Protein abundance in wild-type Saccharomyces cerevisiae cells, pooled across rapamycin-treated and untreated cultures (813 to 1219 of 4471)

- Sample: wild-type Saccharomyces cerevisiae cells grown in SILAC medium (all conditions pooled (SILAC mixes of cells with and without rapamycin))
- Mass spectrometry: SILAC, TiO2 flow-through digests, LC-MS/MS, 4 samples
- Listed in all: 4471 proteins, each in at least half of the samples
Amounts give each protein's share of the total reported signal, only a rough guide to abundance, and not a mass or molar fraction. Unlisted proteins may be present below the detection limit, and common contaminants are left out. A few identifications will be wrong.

UTP20 (U3 small nucleolar RNA-associated protein 20): 0.015%; BDH1 ((R,R)-butanediol dehydrogenase): 0.015%; VIP1 (Inositol hexakisphosphate and diphosphoinositol-pentakisphosphate kinase): 0.015%; UBP1 (Ubiquitin carboxyl-terminal hydrolase 1): 0.015%; TIF6 (Eukaryotic translation initiation factor 6): 0.014%; STE23 (A-factor-processing enzyme): 0.014%; RPE1 (Ribulose-phosphate 3-epimerase): 0.014%; RPO26 (DNA-directed RNA polymerases I, II, and III subunit RPABC2): 0.014%; END3 (Actin cytoskeleton-regulatory complex protein END3): 0.014%; SOL3 (6-phosphogluconolactonase 3): 0.014%; CDC28 (Cyclin-dependent kinase 1): 0.014%; POM152 (Nucleoporin POM152): 0.014%; RET2 (Coatomer subunit delta): 0.014%; DST1 (Transcription elongation factor S-II): 0.014%.
TIM44 (Mitochondrial import inner membrane translocase subunit TIM44): 0.014%; STO1 (Nuclear cap-binding protein complex subunit 1): 0.014%; TMA108 (Protein TMA108): 0.014%; YPT52 (GTP-binding protein YPT52): 0.014%; CYM1 (Presequence protease, mitochondrial): 0.014%; SRP68 (Signal recognition particle subunit SRP68): 0.014%; PBP1 (PAB1-binding protein 1): 0.014%; CUE5 (Ubiquitin-binding protein CUE5): 0.014%; APE4 (Aspartyl aminopeptidase 4): 0.014%; TOM1 (E3 ubiquitin-protein ligase TOM1): 0.014%; USO1 (Intracellular protein transport protein USO1): 0.014%; RPL33B (Large ribosomal subunit protein eL33B): 0.014%; CAJ1 (Protein CAJ1): 0.014%; RFC2 (Replication factor C subunit 2): 0.014%.
NOP4 (Nucleolar protein 4): 0.014%; CCP1 (Cytochrome c peroxidase, mitochondrial): 0.014%; HRP1 (Nuclear polyadenylated RNA-binding protein 4): 0.014%; MET13 (Methylenetetrahydrofolate reductase 2): 0.014%; YPT31 (GTP-binding protein YPT31/YPT8): 0.014%; GCY1 (Glycerol 2-dehydrogenase (NADP(+))): 0.014%; FMP52 (Protein FMP52, mitochondrial): 0.014%; KAP104 (Importin subunit beta-2): 0.014%; CKA2 (Casein kinase II subunit alpha'): 0.014%; STE24 (CAAX prenyl protease 1): 0.014%; URA1 (Dihydroorotate dehydrogenase (fumarate)): 0.014%; BEM2 (GTPase-activating protein BEM2/IPL2): 0.013%; IPI3 (Pre-rRNA-processing protein IPI3): 0.013%; MNN11 (Probable alpha-1,6-mannosyltransferase MNN11): 0.013%.
SHB17 (Sedoheptulose 1,7-bisphosphatase): 0.013%; MET5 (Sulfite reductase [NADPH] subunit beta): 0.013%; RIM1 (Single-stranded DNA-binding protein RIM1, mitochondrial): 0.013%; HSP42 (Heat shock protein 42): 0.013%; TAF14 (Transcription initiation factor TFIID subunit 14): 0.013%; AIM17 (Probable oxidoreductase AIM17): 0.013%; YJL068C (S-formylglutathione hydrolase): 0.013%; NAB2 (Nuclear polyadenylated RNA-binding protein NAB2): 0.013%; IST2 (Increased sodium tolerance protein 2): 0.013%; RIB4 (6,7-dimethyl-8-ribityllumazine synthase): 0.013%; YBL036C (Pyridoxal phosphate homeostasis protein): 0.013%; NET1 (Nucleolar protein NET1): 0.013%; EMW1 (Essential for maintenance of the cell wall protein 1): 0.013%; PMR1 (Calcium-transporting ATPase 1): 0.013%.
KEL1 (Kelch repeat-containing protein 1): 0.013%; UFD2 (E4 ubiquitin-protein ligase UFD2): 0.013%; UBP3 (Ubiquitin carboxyl-terminal hydrolase 3): 0.013%; PRE2 (Proteasome subunit beta type-5): 0.013%; PCM1 (Phosphoacetylglucosamine mutase): 0.013%; NDE1 (External NADH-ubiquinone oxidoreductase 1, mitochondrial): 0.013%; TMA7 (Translation machinery-associated protein 7): 0.013%; CHA1 (Catabolic L-serine/threonine dehydratase): 0.013%; YAR1 (Ankyrin repeat-containing protein YAR1): 0.013%; YLR257W (Uncharacterized protein YLR257W): 0.013%; RSN1 (Uncharacterized protein RSN1): 0.013%; HOG1 (Mitogen-activated protein kinase HOG1): 0.013%; NUP157 (Nucleoporin NUP157): 0.013%; SLC1 (1-acyl-sn-glycerol-3-phosphate acyltransferase): 0.013%.
CHD1 (Chromo domain-containing protein 1): 0.013%; YMR295C (Uncharacterized protein YMR295C): 0.013%; NIC96 (Nucleoporin NIC96): 0.012%; MCM5 (Minichromosome maintenance protein 5): 0.012%; DPL1 (Sphingosine-1-phosphate lyase): 0.012%; PCS60 (Oxalate--CoA ligase): 0.012%; SRM1 (Guanine nucleotide exchange factor SRM1): 0.012%; OXP1 (5-oxoprolinase): 0.012%; TOM5 (Mitochondrial import receptor subunit TOM5): 0.012%; VID27 (Vacuolar import and degradation protein 27): 0.012%; NUP85 (Nucleoporin NUP85): 0.012%; RTG2 (Retrograde regulation protein 2): 0.012%; YMR196W (Uncharacterized protein YMR196W): 0.012%; PTC2 (Protein phosphatase 2C homolog 2): 0.012%.
TOM22 (Mitochondrial import receptor subunit TOM22): 0.012%; ACO2 (Homocitrate dehydratase, mitochondrial): 0.012%; HPT1 (Hypoxanthine-guanine phosphoribosyltransferase): 0.012%; NUP159 (Nucleoporin NUP159): 0.012%; CYC8 (General transcriptional corepressor CYC8): 0.012%; SSO2 (Protein SSO2): 0.012%; FIS1 (Mitochondrial fission 1 protein): 0.012%; GCD2 (Translation initiation factor eIF2B subunit delta): 0.012%; RHO1 (GTP-binding protein RHO1): 0.012%; GRH1 (GRASP65 homolog protein 1): 0.012%; CIC1 (Proteasome-interacting protein CIC1): 0.012%; RBL2 (Tubulin-specific chaperone A): 0.012%; RPF1 (Ribosome production factor 1): 0.012%; MSS116 (ATP-dependent RNA helicase MSS116, mitochondrial): 0.012%.
SRP72 (Signal recognition particle subunit SRP72): 0.012%; TAF1 (Transcription initiation factor TFIID subunit 1): 0.012%; ARG5,6 (Protein ARG5,6, mitochondrial): 0.012%; PDR16 (Phosphatidylinositol transfer protein PDR16): 0.012%; DEF1 (RNA polymerase II degradation factor 1): 0.012%; NHP6A (Non-histone chromosomal protein 6A): 0.012%; GLO2 (Hydroxyacylglutathione hydrolase, cytoplasmic isozyme): 0.012%; BRO1 (Vacuolar-sorting protein BRO1): 0.012%; TRA1 (SAGA complex/NuA4 acetyltransferase complex subunit TRA1): 0.012%; AIM29 (Altered inheritance rate of mitochondria protein 29): 0.012%; YNL108C (Uncharacterized protein YNL108C): 0.012%; BRR2 (Pre-mRNA-splicing helicase BRR2): 0.012%; HEM13 (Oxygen-dependent coproporphyrinogen-III oxidase): 0.012%; MRD1 (Multiple RNA-binding domain-containing protein 1): 0.012%.
CWH41 (Mannosyl-oligosaccharide glucosidase): 0.012%; COX4 (Cytochrome c oxidase subunit 4, mitochondrial): 0.012%; SFB3 (SED5-binding protein 3): 0.012%; TCB2 (Tricalbin-2): 0.012%; PFA3 (Palmitoyltransferase PFA3): 0.012%; MPP10 (U3 small nucleolar RNA-associated protein MPP10): 0.012%; LCB2 (Serine palmitoyltransferase 2): 0.012%; FPR2 (Peptidyl-prolyl cis-trans isomerase FPR2): 0.012%; BCH1 (Protein BCH1): 0.012%; SPC110 (Spindle pole body component 110): 0.012%; QCR7 (Cytochrome b-c1 complex subunit 7, mitochondrial): 0.012%; SSS1 (Protein transport protein SSS1): 0.012%; ATP7 (ATP synthase subunit d, mitochondrial): 0.011%; UBC13 (Ubiquitin-conjugating enzyme E2 13): 0.011%.
SPA2 (Protein SPA2): 0.011%; GAR1 (H/ACA ribonucleoprotein complex subunit GAR1): 0.011%; RBG2 (Ribosome-interacting GTPase 2): 0.011%; SSA4 (Heat shock protein SSA4): 0.011%; ELP2 (Elongator complex protein 2): 0.011%; TMA17 (Translation machinery-associated protein 17): 0.011%; RPO31 (DNA-directed RNA polymerase III subunit RPC1): 0.011%; SPC97 (Spindle pole body component SPC97): 0.011%; GIM3 (Prefoldin subunit 4): 0.011%; TIF4632 (Eukaryotic initiation factor 4F subunit p130): 0.011%; UTP14 (U3 small nucleolar RNA-associated protein 14): 0.011%; SGV1 (Serine/threonine-protein kinase BUR1): 0.011%; BRX1 (Ribosome biogenesis protein BRX1): 0.011%; DIS3 (Exosome complex exonuclease DIS3): 0.011%.
RPC10 (DNA-directed RNA polymerases I, II, and III subunit RPABC4): 0.011%; REB1 (DNA-binding protein REB1): 0.011%; PHO13 (4-nitrophenylphosphatase): 0.011%; LSG1 (Large subunit GTPase 1): 0.011%; TRM82 (tRNA (guanine-N(7)-)-methyltransferase non-catalytic subunit TRM82): 0.011%; TMA20 (Translation machinery-associated protein 20): 0.011%; MAK5 (ATP-dependent RNA helicase MAK5): 0.011%; PRO1 (Glutamate 5-kinase): 0.011%; HEM15 (Ferrochelatase, mitochondrial): 0.011%; SDH1 (Succinate dehydrogenase [ubiquinone] flavoprotein subunit, mitochondrial): 0.011%; DNF1 (Phospholipid-transporting ATPase DNF1): 0.011%; PDS5 (Sister chromatid cohesion protein PDS5): 0.011%; NOP13 (Nucleolar protein 13): 0.011%; ARE2 (Sterol O-acyltransferase 2): 0.011%.
YPK1 (Serine/threonine-protein kinase YPK1): 0.011%; PUS7 (Multisubstrate pseudouridine synthase 7): 0.011%; GGC1 (Mitochondrial GTP/GDP carrier protein 1): 0.011%; BMS1 (Ribosome biogenesis protein BMS1): 0.011%; ERG4 (Delta(24(24(1)))-sterol reductase ERG4): 0.011%; SKI3 (Superkiller protein 3): 0.011%; CAR1 (Arginase): 0.011%; SKI2 (Antiviral helicase SKI2): 0.011%; GSH2 (Glutathione synthetase GSH2): 0.011%; IMH1 (Golgin IMH1): 0.011%; NFU1 (NifU-like protein, mitochondrial): 0.011%; TPS3 (Trehalose synthase complex regulatory subunit TPS3): 0.011%; ERV46 (ER-derived vesicles protein ERV46): 0.011%; KRI1 (Protein KRI1): 0.011%.
ENT3 (Epsin-3): 0.011%; SDS22 (Protein phosphatase 1 regulatory subunit SDS22): 0.011%; RPB11 (DNA-directed RNA polymerase II subunit RPB11): 0.011%; SWP1 (Dolichyl-diphosphooligosaccharide--protein glycosyltransferase subunit SWP1): 0.011%; NAS6 (Probable 26S proteasome regulatory subunit p28): 0.011%; YTM1 (Ribosome biogenesis protein YTM1): 0.011%; LSM4 (LSM complex subunit LSM4): 0.011%; NOP14 (Nucleolar complex protein 14): 0.011%; YOL098C (Uncharacterized protein YOL098C): 0.01%; MSH2 (DNA mismatch repair protein MSH2): 0.01%; INP53 (Polyphosphatidylinositol phosphatase INP53): 0.01%; YME1 (Mitochondrial inner membrane i-AAA protease supercomplex subunit YME1): 0.01%; TSR4 (20S rRNA accumulation protein 4): 0.01%; ISD11 (Protein ISD11): 0.01%.
TWF1 (Twinfilin-1): 0.01%; FES1 (Hsp70 nucleotide exchange factor FES1): 0.01%; GNP1 (High-affinity glutamine permease): 0.01%; BNA3 (Probable kynurenine--oxoglutarate transaminase BNA3): 0.01%; BNA1 (3-hydroxyanthranilate 3,4-dioxygenase): 0.01%; LSM5 (LSM complex subunit LSM5): 0.01%; LSM7 (LSM complex subunit LSM7): 0.01%; ESS1 (Peptidyl-prolyl cis-trans isomerase ESS1): 0.01%; PPH22 (Serine/threonine-protein phosphatase PP2A-2 catalytic subunit): 0.01%; EPS1 (ER-retained PMA1-suppressing protein 1): 0.01%; URB1 (Nucleolar pre-ribosomal-associated protein 1): 0.01%; GIM5 (Prefoldin subunit 5): 0.01%; CPA1 (Carbamoyl phosphate synthase arginine-specific small chain): 0.01%; RCK2 (Serine/threonine-protein kinase RCK2): 0.01%.
EMC1 (ER membrane protein complex subunit 1): 0.01%; ERP1 (Protein ERP1): 0.01%; RAT1 (5'-3' exoribonuclease 2): 0.01%; RET1 (DNA-directed RNA polymerase III subunit RPC2): 0.01%; PHO3 (Constitutive acid phosphatase): 0.01%; ACH1 (Acetyl-CoA hydrolase): 0.01%; ERG12 (Mevalonate kinase): 0.01%; FSF1 (Sideroflexin FSF1): 0.01%; RET3 (Coatomer subunit zeta): 0.01%; PRM15 (Phosphoribomutase): 0.01%; ARC18 (Actin-related protein 2/3 complex subunit 3): 0.01%; IFA38 (Very-long-chain 3-oxoacyl-CoA reductase): 0.01%; MEU1 (S-methyl-5'-thioadenosine phosphorylase): 0.01%; RPA34 (DNA-directed RNA polymerase I subunit RPA34): 0.01%.
COX6 (Cytochrome c oxidase subunit 6, mitochondrial): 0.0099%; HMO1 (High mobility group protein 1): 0.0099%; PRC1 (Carboxypeptidase Y): 0.0099%; STT3 (Dolichyl-diphosphooligosaccharide--protein glycosyltransferase subunit STT3): 0.0099%; RRP3 (ATP-dependent rRNA helicase RRP3): 0.0099%; CIT2 (Citrate synthase, peroxisomal): 0.0099%; ALT1 (Alanine aminotransferase, mitochondrial): 0.0098%; BCP1 (Protein BCP1): 0.0098%; HSP150 (Cell wall mannoprotein HSP150): 0.0098%; MIC60 (MICOS complex subunit MIC60): 0.0098%; RRP6 (Exosome complex exonuclease RRP6): 0.0098%; PUF6 (Pumilio homology domain family member 6): 0.0098%; SSP120 (Protein SSP120): 0.0098%; ERG2 (C-8 sterol isomerase ERG2): 0.0098%.
XPT1 (Xanthine phosphoribosyltransferase 1): 0.0098%; FOL2 (GTP cyclohydrolase 1): 0.0097%; RTT10 (tRNA (34-2'-O)-methyltransferase regulator RTT10): 0.0097%; RRB1 (Ribosome assembly protein RRB1): 0.0097%; ARC40 (Actin-related protein 2/3 complex subunit 1): 0.0097%; TRM3 (tRNA (guanosine(18)-2'-O)-methyltransferase): 0.0097%; SEC61 (Protein transport protein SEC61): 0.0096%; SXM1 (Importin beta SMX1): 0.0096%; KRE6 (Beta-glucan synthesis-associated protein KRE6): 0.0096%; NPL6 (Chromatin structure-remodeling complex subunit RSC7): 0.0096%; AIM45 (Probable electron transfer flavoprotein subunit alpha, mitochondrial): 0.0095%; SRP21 (Signal recognition particle subunit SRP21): 0.0095%; YBR056W (Uncharacterized glycosyl hydrolase YBR056W): 0.0095%; SCD6 (Protein SCD6): 0.0095%.
MAM33 (Mitochondrial acidic protein MAM33): 0.0095%; RDL2 (Thiosulfate sulfurtransferase RDL2, mitochondrial): 0.0095%; TRM112 (Multifunctional methyltransferase subunit TRM112): 0.0094%; MET7 (Folylpolyglutamate synthase): 0.0094%; POL1 (DNA polymerase alpha catalytic subunit A): 0.0094%; GRX3 (Monothiol glutaredoxin-3): 0.0094%; MSC7 (Putative aldehyde dehydrogenase-like protein YHR039C): 0.0094%; PEX25 (Peroxisomal membrane protein PEX25): 0.0094%; EFM5 (Protein-lysine N-methyltransferase EFM5): 0.0094%; RIA1 (Ribosome assembly protein 1): 0.0093%; NIT3 (Omega-amidase NIT3): 0.0093%; CKS1 (Cyclin-dependent kinases regulatory subunit): 0.0093%; GRX4 (Monothiol glutaredoxin-4): 0.0093%; TUB3 (Tubulin alpha-3 chain): 0.0092%.
NUP170 (Nucleoporin NUP170): 0.0092%; APD1 (Actin patches distal protein 1): 0.0092%; SHE10 (Outer spore wall assembly protein SHE10): 0.0092%; NPA3 (GPN-loop GTPase 1): 0.0092%; LSB1 (LAS seventeen-binding protein 1): 0.0092%; NCR1 (NPC intracellular sterol transporter 1-related protein 1): 0.0091%; MSH6 (DNA mismatch repair protein MSH6): 0.0091%; MCM4 (DNA replication licensing factor MCM4): 0.0091%; TOP3 (DNA topoisomerase 3): 0.009%; ALD3 (Aldehyde dehydrogenase [NAD(P)+] 2): 0.009%; CHS5 (Chitin biosynthesis protein CHS5): 0.009%; NOP10 (H/ACA ribonucleoprotein complex subunit NOP10): 0.009%; GLO1 (Glyoxalase I): 0.009%; POL5 (rDNA transcriptional regulator POL5): 0.009%.
EMG1 (Ribosomal RNA small subunit methyltransferase NEP1): 0.0089%; PHO90 (Low-affinity phosphate transporter PHO90): 0.0089%; RPC19 (DNA-directed RNA polymerases I and III subunit RPAC2): 0.0089%; TPK2 (cAMP-dependent protein kinase type 2): 0.0089%; LYS4 (Homoaconitase, mitochondrial): 0.0089%; RQC2 (Ribosome quality control complex subunit 2): 0.0089%; PGA3 (Plasma membrane-associated coenzyme Q6 reductase PGA3): 0.0089%; ARL1 (ADP-ribosylation factor-like protein 1): 0.0089%; HFD1 (Fatty aldehyde dehydrogenase HFD1): 0.0089%; SSO1 (Protein SSO1): 0.0089%; RPB8 (DNA-directed RNA polymerases I, II, and III subunit RPABC3): 0.0088%; YMR074C (Uncharacterized protein YMR074C): 0.0088%; SUB1 (RNA polymerase II transcriptional coactivator SUB1): 0.0088%; SMC3 (Structural maintenance of chromosomes protein 3): 0.0088%.
BNA5 (Kynureninase): 0.0088%; MNN5 (Alpha-1,2-mannosyltransferase MNN5): 0.0088%; NUP133 (Nucleoporin NUP133): 0.0088%; RPC53 (DNA-directed RNA polymerase III subunit RPC4): 0.0088%; SIN3 (Transcriptional regulatory protein SIN3): 0.0088%; NPL4 (Nuclear protein localization protein 4): 0.0088%; FRA1 (Putative Xaa-Pro aminopeptidase FRA1): 0.0088%; ERG5 (C-22 sterol desaturase ERG5): 0.0087%; RPL14B (Large ribosomal subunit protein eL14B): 0.0087%; PLP2 (Phosducin-like protein 2): 0.0087%; MNN2 (Alpha-1,2-mannosyltransferase MNN2): 0.0087%; KRR1 (KRR1 small subunit processome component): 0.0087%; SRP14 (Signal recognition particle subunit SRP14): 0.0087%; CDC73 (Cell division control protein 73): 0.0086%.
ARP5 (Actin-related protein 5): 0.0086%; YER134C (Putative magnesium-dependent phosphatase YER134C): 0.0086%; TMA22 (Translation machinery-associated protein 22): 0.0086%; MCM6 (DNA replication licensing factor MCM6): 0.0086%; LYS20 (Homocitrate synthase, cytosolic isozyme): 0.0086%; YJU3 (Monoglyceride lipase): 0.0086%; YOR131C (Uncharacterized hydrolase YOR131C): 0.0085%; CSE1 (Importin alpha re-exporter): 0.0085%; LEU9 (2-isopropylmalate synthase 2, mitochondrial): 0.0085%; ATP4 (ATP synthase subunit 4, mitochondrial): 0.0085%; LSB3 (LAS seventeen-binding protein 3): 0.0085%; PAF1 (RNA polymerase II-associated protein 1): 0.0085%; DIM1 (Dimethyladenosine transferase): 0.0085%; STT4 (Phosphatidylinositol 4-kinase STT4): 0.0085%.
TKL2 (Transketolase 2): 0.0085%; MEF1 (Elongation factor G, mitochondrial): 0.0085%; DIP2 (U3 small nucleolar RNA-associated protein 12): 0.0084%; BZZ1 (Protein BZZ1): 0.0084%; OSH2 (Oxysterol-binding protein homolog 2): 0.0084%; SRB2 (Mediator of RNA polymerase II transcription subunit 20): 0.0084%; SCS7 (Ceramide very long chain fatty acid hydroxylase SCS7): 0.0084%; SEC72 (Translocation protein SEC72): 0.0084%; VPS21 (Vacuolar protein sorting-associated protein 21): 0.0084%; DCP2 (m7GpppN-mRNA hydrolase): 0.0084%; LSM6 (LSM complex subunit LSM6): 0.0083%; SEC65 (Signal recognition particle subunit SEC65): 0.0083%; BFR2 (Protein BFR2): 0.0083%; UTP15 (U3 small nucleolar RNA-associated protein 15): 0.0083%.
EMP70 (Transmembrane 9 superfamily member 1): 0.0083%; ABF1 (ARS-binding factor 1): 0.0083%; PMT4 (Dolichyl-phosphate-mannose--protein mannosyltransferase 4): 0.0083%; DRS1 (ATP-dependent RNA helicase DRS1): 0.0083%; PSP2 (Protein PSP2): 0.0082%; HBN1 (Putative nitroreductase HBN1): 0.0082%; MAK11 (Protein MAK11): 0.0082%; PUP1 (Proteasome subunit beta type-2): 0.0082%; NUP188 (Nucleoporin NUP188): 0.0082%; APL5 (AP-3 complex subunit delta): 0.0082%; SNF1 (Carbon catabolite-derepressing protein kinase): 0.0082%; TAN1 (tRNA acetyltransferase TAN1): 0.0082%; ENP1 (Essential nuclear protein 1): 0.0082%; CNS1 (Hsp70/Hsp90 co-chaperone CNS1): 0.0081%.
OST1 (Dolichyl-diphosphooligosaccharide--protein glycosyltransferase subunit 1): 0.0081%; ETT1 (Enhancer of translation termination 1): 0.0081%; SCJ1 (DnaJ-related protein SCJ1): 0.0081%; KTR3 (Probable mannosyltransferase KTR3): 0.0081%; NFS1 (Cysteine desulfurase, mitochondrial): 0.0081%; GAS5 (1,3-beta-glucanosyltransferase GAS5): 0.008%; BLM10 (Proteasome activator BLM10): 0.008%; AFG2 (ATPase family gene 2 protein): 0.008%; BIO3 (Adenosylmethionine-8-amino-7-oxononanoate aminotransferase): 0.008%; EMP47 (Protein EMP47): 0.008%; SEN1 (Helicase SEN1): 0.008%; GTT1 (Glutathione S-transferase 1): 0.0079%; YHM2 (Citrate/oxoglutarate carrier protein): 0.0079%; YOR1 (Oligomycin resistance ATP-dependent permease YOR1): 0.0079%.
NHP6B (Non-histone chromosomal protein 6B): 0.0079%; SRP54 (Signal recognition particle subunit SRP54): 0.0079%; MDM38 (Mitochondrial distribution and morphology protein 38): 0.0079%; GDH2 (NAD-specific glutamate dehydrogenase): 0.0079%; SNF7 (Vacuolar-sorting protein SNF7): 0.0079%; ECM16 (Probable ATP-dependent RNA helicase DHR1): 0.0079%; ECM14 (Inactive metallocarboxypeptidase ECM14): 0.0078%; ENA5/ENA2 (Sodium/potassium exporting P-type ATPase 5): 0.0078%; RIX7 (Ribosome biogenesis ATPase RIX7): 0.0078%; BNA6 (Nicotinate-nucleotide pyrophosphorylase [carboxylating]): 0.0078%; SDO1 (Ribosome maturation protein SDO1): 0.0078%; SDA1 (Protein SDA1): 0.0078%; RPN13 (26S proteasome regulatory subunit RPN13): 0.0078%; VCX1 (Vacuolar calcium ion transporter): 0.0077%.
AMD1 (AMP deaminase): 0.0077%; COQ8 (Atypical kinase COQ8, mitochondrial): 0.0077%; YGL082W (Uncharacterized protein YGL082W): 0.0077%; SEH1 (Nucleoporin SEH1): 0.0077%; SRP40 (Suppressor protein SRP40): 0.0077%; MNN9 (Mannan polymerase complexes subunit MNN9): 0.0077%; UTP4 (U3 small nucleolar RNA-associated protein 4): 0.0077%; YPR172W (Pyridoxamine 5'-phosphate oxidase homolog): 0.0076%; EUG1 (Protein disulfide-isomerase EUG1): 0.0076%; UBP2 (Ubiquitin carboxyl-terminal hydrolase 2): 0.0076%; TIM10 (Mitochondrial import inner membrane translocase subunit TIM10): 0.0076%; TMA64 (Translation machinery-associated protein 64): 0.0076%; GIM4 (Prefoldin subunit 2): 0.0076%; HGH1 (Protein HGH1): 0.0075%.
RPA14 (DNA-directed RNA polymerase I subunit RPA14): 0.0075%; ATP11 (Protein ATP11, mitochondrial): 0.0075%; TOM20 (Mitochondrial import receptor subunit TOM20): 0.0075%; SIP5 (Protein SIP5): 0.0075%; ESF1 (Pre-rRNA-processing protein ESF1): 0.0075%; NUP57 (Nucleoporin NUP57): 0.0075%; DBP10 (ATP-dependent RNA helicase DBP10): 0.0074%; SEC1 (Protein transport protein SEC1): 0.0074%; CDC9 (DNA ligase 1): 0.0074%; OSM1 (Fumarate reductase 2): 0.0074%; FYV8 (Protein FYV8): 0.0074%; YHI9 (Uncharacterized isomerase YHI9): 0.0074%; RDI1 (Rho GDP-dissociation inhibitor): 0.0074%; HCA4 (ATP-dependent RNA helicase HCA4): 0.0074%.
CCR4 (CCR4-Not complex 3'-5'-exoribonuclease subunit Ccr4): 0.0074%; SMY1 (Kinesin-related protein SMY1): 0.0074%; PRS4 (Ribose-phosphate pyrophosphokinase 4): 0.0073%; ZRC1 (Vacuolar zinc transporter ZRC1): 0.0073%; PTC3 (Protein phosphatase 2C homolog 3): 0.0073%; AYR1 (NADPH-dependent 1-acyldihydroxyacetone phosphate reductase): 0.0073%; CDC21 (Thymidylate synthase): 0.0073%; ERV25 (Endoplasmic reticulum vesicle protein 25): 0.0073%; CYR1 (Adenylate cyclase): 0.0073%; ATP17 (ATP synthase subunit f, mitochondrial): 0.0073%; OSH7 (Oxysterol-binding protein homolog 7): 0.0072%; CDC53 (Cell division control protein 53): 0.0072%; ECM15 (UPF0045 protein ECM15): 0.0072%; MET10 (Sulfite reductase [NADPH] flavoprotein component): 0.0072%.
RTS1 (Serine/threonine-protein phosphatase 2A 56 kDa regulatory subunit delta isoform): 0.0072%.